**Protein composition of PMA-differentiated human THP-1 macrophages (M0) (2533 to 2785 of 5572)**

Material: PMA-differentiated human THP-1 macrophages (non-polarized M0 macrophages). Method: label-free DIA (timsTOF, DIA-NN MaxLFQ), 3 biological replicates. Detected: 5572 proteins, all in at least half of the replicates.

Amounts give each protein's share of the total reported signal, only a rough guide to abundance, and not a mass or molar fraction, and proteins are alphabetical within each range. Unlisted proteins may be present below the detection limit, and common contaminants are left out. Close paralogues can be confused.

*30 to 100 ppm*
Gene	Accession	Protein
AAGAB	Q6PD74	Alpha- and gamma-adaptin-binding protein p34
AAK1	Q2M2I8	AP2-associated protein kinase 1
AAMDC	Q9H7C9	Mth938 domain-containing protein
AASDHPPT	Q9NRN7	L-aminoadipate-semialdehyde dehydrogenase-phosphopantetheinyl transferase
ABI3	Q9P2A4	ABI gene family member 3
ABR	Q12979	Active breakpoint cluster region-related protein
ACOX3	O15254	Peroxisomal acyl-coenzyme A oxidase 3
AFG1L	Q8WV93	AFG1-like ATPase
AGFG1	P52594	Arf-GAP domain and FG repeat-containing protein 1
AGO1	Q9UL18	Protein argonaute-1
AGPAT3	Q9NRZ7	1-acyl-sn-glycerol-3-phosphate acyltransferase gamma
ALDH18A1	P54886	Delta-1-pyrroline-5-carboxylate synthase
ALDH6A1	Q02252	Methylmalonate-semialdehyde/malonate-semialdehyde dehydrogenase [acylating], mitochondrial
ALG6	Q9Y672	Dolichyl pyrophosphate Man9GlcNAc2 alpha-1,3-glucosyltransferase
AMPD3	Q01432	AMP deaminase 3
APLP2	Q06481	Amyloid beta precursor like protein 2
ARFGAP3	Q9NP61	ADP-ribosylation factor GTPase-activating protein 3
ARHGAP45	Q92619	Rho GTPase-activating protein 45
ARL6IP4	Q66PJ3	ADP-ribosylation factor-like protein 6-interacting protein 4
ASPH	Q12797	Aspartyl/asparaginyl beta-hydroxylase
ATP9A	O75110	Probable phospholipid-transporting ATPase IIA
BCCIP	Q9P287	BRCA2 and CDKN1A-interacting protein
BCKDHA	P12694	2-oxoisovalerate dehydrogenase subunit alpha, mitochondrial
BCKDHB	P21953	2-oxoisovalerate dehydrogenase subunit beta, mitochondrial
BIRC6	Q9NR09	Dual E2 ubiquitin-conjugating enzyme/E3 ubiquitin-protein ligase BIRC6
BLOC1S4	Q9NUP1	Biogenesis of lysosome-related organelles complex 1 subunit 4
BNIP1	Q12981	Vesicle transport protein SEC20
BORCS7	Q96B45	BLOC-1-related complex subunit 7
BRCC3	P46736	Lys-63-specific deubiquitinase BRCC36
BRIX1	Q8TDN6	Ribosome biogenesis protein BRX1 homolog
BST1	Q10588	ADP-ribosyl cyclase/cyclic ADP-ribose hydrolase 2
C4A	P0C0L4	Complement C4-A
CAAP1	Q9H8G2	Caspase activity and apoptosis inhibitor 1
CASP1	P29466	Caspase-1
CASP8	Q14790	Caspase-8
CAST	P20810	Calpastatin
CCDC9	Q9Y3X0	Coiled-coil domain-containing protein 9
CCDC93	Q567U6	Coiled-coil domain-containing protein 93
CD2BP2	O95400	CD2 antigen cytoplasmic tail-binding protein 2
CDC73	Q6P1J9	Parafibromin
CDKN2AIP	Q9NXV6	CDKN2A-interacting protein
CHMP3	Q9Y3E7	Charged multivesicular body protein 3
CHMP6	Q96FZ7	Charged multivesicular body protein 6
CLPTM1L	Q96KA5	Lipid scramblase CLPTM1L
CMTR1	Q8N1G2	Cap-specific mRNA (nucleoside-2'-O-)-methyltransferase 1
COMMD2	Q86X83	COMM domain-containing protein 2
COMMD4	Q9H0A8	COMM domain-containing protein 4
COPS8	Q99627	COP9 signalosome complex subunit 8
CRELD2	Q6UXH1	Protein disulfide isomerase CRELD2
CRK	P46108	Adapter molecule crk
CRYZ	Q08257	Quinone oxidoreductase
CSF1R	P07333	Macrophage colony-stimulating factor 1 receptor
CTBP2	P56545	C-terminal-binding protein 2
CTBS	Q01459	Di-N-acetylchitobiase
CYB561A3	Q8NBI2	Lysosomal membrane ascorbate-dependent ferrireductase CYB561A3
DAB2	P98082	Disabled homolog 2
DCAF13	Q9NV06	DDB1- and CUL4-associated factor 13
DCK	P27707	Deoxycytidine kinase
DCTD	P32321	Deoxycytidylate deaminase
DDX47	Q9H0S4	Probable ATP-dependent RNA helicase DDX47
DDX54	Q8TDD1	ATP-dependent RNA helicase DDX54
DHX30	Q7L2E3	ATP-dependent RNA helicase DHX30
DMAC2L	Q99766	ATP synthase subunit s, mitochondrial
DNAAF5	Q86Y56	Dynein axonemal assembly factor 5
DYNLT3	P51808	Dynein light chain Tctex-type 3
EIF1AY	O14602	Eukaryotic translation initiation factor 1A, Y-chromosomal
EIF2B3	Q9NR50	Translation initiation factor eIF2B subunit gamma
EOGT	Q5NDL2	EGF domain-specific O-linked N-acetylglucosamine transferase
EPDR1	Q9UM22	Mammalian ependymin-related protein 1
EPS15L1	Q9UBC2	Epidermal growth factor receptor substrate 15-like 1
EXOC4	Q96A65	Exocyst complex component 4
EXOSC6	Q5RKV6	Exosome complex component MTR3
EXOSC7	Q15024	Exosome complex component RRP42
FAM136A	Q96C01	Protein FAM136A
FAM3C	Q92520	Protein FAM3C
FAM50A	Q14320	Protein FAM50A
FIS1	Q9Y3D6	Mitochondrial fission 1 protein
FKBP5	Q13451	Peptidyl-prolyl cis-trans isomerase FKBP5
FLOT2	Q14254	Flotillin-2
FMR1	Q06787	Fragile X messenger ribonucleoprotein 1
FNDC3A	Q9Y2H6	Fibronectin type-III domain-containing protein 3A
FNTA	P49354	Protein farnesyltransferase/geranylgeranyltransferase type-1 subunit alpha
FOXK1	P85037	Forkhead box protein K1
FOXRED1	Q96CU9	FAD-dependent oxidoreductase domain-containing protein 1
GABPA	Q06546	GA-binding protein alpha chain
GALNS	P34059	N-acetylgalactosamine-6-sulfatase
GATAD2B	Q8WXI9	Transcriptional repressor p66-beta
GCA	P28676	Grancalcin
GDAP2	Q9NXN4	Ganglioside-induced differentiation-associated protein 2
GHDC	Q8N2G8	GH3 domain-containing protein
GIGYF2	Q6Y7W6	GRB10-interacting GYF protein 2
GNAQ	P50148	Guanine nucleotide-binding protein G(q) subunit alpha
GOLGB1	Q14789	Golgin subfamily B member 1
GPHN	Q9NQX3	Gephyrin
HACL1	Q9UJ83	2-hydroxyacyl-CoA lyase 1
HCCS	P53701	Holocytochrome c-type synthase
HDAC2	Q92769	Histone deacetylase 2
HECTD1	Q9ULT8	E3 ubiquitin-protein ligase HECTD1
HEXIM1	O94992	Protein HEXIM1
HLA-DRB1	P01911	HLA class II histocompatibility antigen, DRB1 beta chain
HPS5	Q9UPZ3	BLOC-2 complex member HPS5
IFI35	P80217	Interferon-induced 35 kDa protein
IFNGR1	P15260	Interferon gamma receptor 1
INF2	Q27J81	Inverted formin-2
ISCU	Q9H1K1	Iron-sulfur cluster assembly enzyme ISCU
ISG15	P05161	Ubiquitin-like protein ISG15
ISOC1	Q96CN7	Isochorismatase domain-containing protein 1
ITFG1	Q8TB96	T-cell immunomodulatory protein
IWS1	Q96ST2	Protein IWS1 homolog
KIF2A	O00139	Kinesin-like protein KIF2A
KPNA2	P52292	Importin subunit alpha-1
LANCL1	O43813	Glutathione S-transferase LANCL1
LMF2	Q9BU23	Lipase maturation factor 2
LSM1	O15116	U6 snRNA-associated Sm-like protein LSm1
LSM14A	Q8ND56	Protein LSM14 homolog A
LZIC	Q8WZA0	Protein LZIC
MACF1	Q9UPN3	Microtubule-actin cross-linking factor 1, isoforms 1/2/3/4/5
MAP1LC3B2/MAP1LC3B	A6NCE7	Microtubule-associated protein 1 light chain 3 beta 2
MAPKAPK3	Q16644	MAP kinase-activated protein kinase 3
MAVS	Q7Z434	Mitochondrial antiviral-signaling protein
MCM2	P49736	DNA replication licensing factor MCM2
MCM5	P33992	DNA replication licensing factor MCM5
MELTF	P08582	Melanotransferrin
METAP1	P53582	Methionine aminopeptidase 1
METTL1	Q9UBP6	tRNA (guanine-N(7)-)-methyltransferase
MFF	Q9GZY8	Mitochondrial fission factor
MFN2	O95140	Mitofusin-2
MNAT1	P51948	CDK-activating kinase assembly factor MAT1
MOV10	Q9HCE1	Helicase MOV-10
MRPL1	Q9BYD6	Large ribosomal subunit protein uL1m
MRPL10	Q7Z7H8	Large ribosomal subunit protein uL10m
MRPL13	Q9BYD1	Large ribosomal subunit protein uL13m
MRPL41	Q8IXM3	Large ribosomal subunit protein mL41
MRPL49	Q13405	Large ribosomal subunit protein mL49
MRPL50	Q8N5N7	Large ribosomal subunit protein mL50
MRPS11	P82912	Small ribosomal subunit protein uS11m
MRPS15	P82914	Small ribosomal subunit protein uS15m
MRPS16	Q9Y3D3	Small ribosomal subunit protein bS16m
MT-ND2	P03891	NADH-ubiquinone oxidoreductase chain 2
MTM1	Q13496	Myotubularin
MYO1B	O43795	Unconventional myosin-Ib
NAA25	Q14CX7	N-alpha-acetyltransferase 25, NatB auxiliary subunit
NDUFA3	O95167	NADH dehydrogenase [ubiquinone] 1 alpha subcomplex subunit 3
NDUFAF4	Q9P032	NADH dehydrogenase [ubiquinone] 1 alpha subcomplex assembly factor 4
NECAP2	Q9NVZ3	Adaptin ear-binding coat-associated protein 2
NEK7	Q8TDX7	Serine/threonine-protein kinase Nek7
NFKB1	P19838	Nuclear factor NF-kappa-B p105 subunit
NFS1	Q9Y697	Cysteine desulfurase
NOL11	Q9H8H0	Nucleolar protein 11
NOL7	Q9UMY1	U3 small nucleolar RNA-associated protein NOL7
NOP16	Q9Y3C1	Nucleolar protein 16
NSA2	O95478	Ribosome biogenesis protein NSA2 homolog
NUBP1	P53384	Cytosolic Fe-S cluster assembly factor NUBP1
NUFIP2	Q7Z417	FMR1-interacting protein NUFIP2
NUP58	Q9BVL2	Nucleoporin p58/p45
OGT	O15294	UDP-N-acetylglucosamine--peptide N-acetylglucosaminyltransferase 110 kDa subunit
PAAF1	Q9BRP4	Proteasomal ATPase-associated factor 1
PCBD1	P61457	Pterin-4-alpha-carbinolamine dehydratase
PCM1	Q15154	Pericentriolar material 1 protein
PCYT2	Q99447	Ethanolamine-phosphate cytidylyltransferase
PDS5A	Q29RF7	Sister chromatid cohesion protein PDS5 homolog A
PDS5B	Q9NTI5	Sister chromatid cohesion protein PDS5 homolog B
PEX3	P56589	Peroxisomal biogenesis factor 3
PIH1D1	Q9NWS0	PIH1 domain-containing protein 1
PLXDC2	Q6UX71	Plexin domain-containing protein 2
POFUT1	Q9H488	GDP-fucose protein O-fucosyltransferase 1
POLDIP3	Q9BY77	Polymerase delta-interacting protein 3
PPM1F	P49593	Protein phosphatase 1F
PPP1CC	P36873	Serine/threonine-protein phosphatase PP1-gamma catalytic subunit
PPP1R10	Q96QC0	Serine/threonine-protein phosphatase 1 regulatory subunit 10
PPP2R5C	Q13362	Serine/threonine-protein phosphatase 2A 56 kDa regulatory subunit gamma isoform
PPP4R3A	Q6IN85	Serine/threonine-protein phosphatase 4 regulatory subunit 3A
PRRC1	Q96M27	Protein PRRC1
PSME3IP1	Q9GZU8	PSME3-interacting protein
PWP1	Q13610	Periodic tryptophan protein 1 homolog
QTRT1	Q9BXR0	Queuine tRNA-ribosyltransferase catalytic subunit 1
RAB29	O14966	Ras-related protein Rab-7L1
RAD50	Q92878	DNA repair protein RAD50
RBM22	Q9NW64	Pre-mRNA-splicing factor RBM22
RBM26	Q5T8P6	RNA-binding protein 26
RBM47	A0AV96	RNA-binding protein 47
RIOK3	O14730	Serine/threonine-protein kinase RIO3
RPA2	P15927	Replication protein A 32 kDa subunit
RPAP3	Q9H6T3	RNA polymerase II-associated protein 3
RPL7L1	Q6DKI1	Ribosomal protein uL30-like
RPRD2	Q5VT52	Regulation of nuclear pre-mRNA domain-containing protein 2
RRP1B	Q14684	Ribosomal RNA processing protein 1 homolog B
RUSF1	Q96GQ5	RUS family member 1
RWDD1	Q9H446	RWD domain-containing protein 1
SARS2	Q9NP81	Serine--tRNA ligase, mitochondrial
SEC24D	O94855	Protein transport protein Sec24D
SELENOT	P62341	Thioredoxin reductase-like selenoprotein T
SEPSECS	Q9HD40	O-phosphoseryl-tRNA(Sec) selenium transferase
SFXN4	Q6P4A7	Sideroflexin-4
SGPP1	Q9BX95	Sphingosine-1-phosphate phosphatase 1
SHFL	Q9NUL5	Shiftless antiviral inhibitor of ribosomal frameshifting protein
SIRT2	Q8IXJ6	NAD-dependent protein deacetylase sirtuin-2
SKAP2	O75563	Src kinase-associated phosphoprotein 2
SLC25A12	O75746	Electrogenic aspartate/glutamate antiporter SLC25A12, mitochondrial
SLC2A3	P11169	Solute carrier family 2, facilitated glucose transporter member 3
SLC44A2	Q8IWA5	Choline transporter-like protein 2
SMAP1	Q8IYB5	Stromal membrane-associated protein 1
SNAPIN	O95295	SNARE-associated protein Snapin
SOAT1	P35610	Sterol O-acyltransferase 1
SPR	P35270	Sepiapterin reductase
SRPK1	Q96SB4	SRSF protein kinase 1
SRRM1	Q8IYB3	Serine/arginine repetitive matrix protein 1
SRSF5	Q13243	Serine/arginine-rich splicing factor 5
SSBP2	P81877	Single-stranded DNA-binding protein 2
STAT2	P52630	Signal transducer and activator of transcription 2
STX10	O60499	Syntaxin-10
STXBP1	P61764	Syntaxin-binding protein 1
SUN2	Q9UH99	SUN domain-containing protein 2
SUPT6H	Q7KZ85	Transcription elongation factor SPT6
SYMPK	Q92797	Symplekin
SYNJ1	O43426	Synaptojanin-1
TAPBPL	Q9BX59	Tapasin-related protein
TBC1D5	Q92609	TBC1 domain family member 5
TBL3	Q12788	Transducin beta-like protein 3
TGOLN2	O43493	Trans-Golgi network integral membrane protein 2
THEM4	Q5T1C6	Acyl-coenzyme A thioesterase THEM4
THEMIS2	Q5TEJ8	Protein THEMIS2
THYN1	Q9P016	Thymocyte nuclear protein 1
TM6SF1	Q9BZW5	Transmembrane 6 superfamily member 1
TMED1	Q13445	Transmembrane emp24 domain-containing protein 1
TMEM160	Q9NX00	Transmembrane protein 160
TMEM230	Q96A57	Transmembrane protein 230
TOMM20	Q15388	Mitochondrial import receptor subunit TOM20 homolog
TPK1	Q9H3S4	Thiamine pyrophosphokinase 1
TRAPPC1	Q9Y5R8	Trafficking protein particle complex subunit 1
TRAPPC12	Q8WVT3	Trafficking protein particle complex subunit 12
TRAPPC6B	Q86SZ2	Trafficking protein particle complex subunit 6B
TRIP12	Q14669	E3 ubiquitin-protein ligase TRIP12
TRMT2A	Q8IZ69	tRNA (uracil-5-)-methyltransferase homolog A
TRNT1	Q96Q11	CCA tRNA nucleotidyltransferase 1, mitochondrial
TUBGCP3	Q96CW5	Gamma-tubulin complex component 3
TXLNA	P40222	Alpha-taxilin
TXNDC9	O14530	Thioredoxin domain-containing protein 9
U2SURP	O15042	U2 snRNP-associated SURP motif-containing protein
UBE2G2	P60604	Ubiquitin-conjugating enzyme E2 G2
UBE3A	Q05086	Ubiquitin-protein ligase E3A
UBE4A	Q14139	Ubiquitin conjugation factor E4 A
VIPAS39	Q9H9C1	Spermatogenesis-defective protein 39 homolog
VRK1	Q99986	Serine/threonine-protein kinase VRK1
VTI1B	Q9UEU0	Vesicle transport through interaction with t-SNAREs homolog 1B
WDR18	Q9BV38	WD repeat-containing protein 18
YBX3	P16989	Y-box-binding protein 3
YTHDF2	Q9Y5A9	YTH domain-containing family protein 2
ZC3H15	Q8WU90	Zinc finger CCCH domain-containing protein 15
ZC3H18	Q86VM9	Zinc finger CCCH domain-containing protein 18
ZC3HAV1L	Q96H79	Zinc finger CCCH-type antiviral protein 1-like
ZMAT2	Q96NC0	Zinc finger matrin-type protein 2
ZNF326	Q5BKZ1	DBIRD complex subunit ZNF326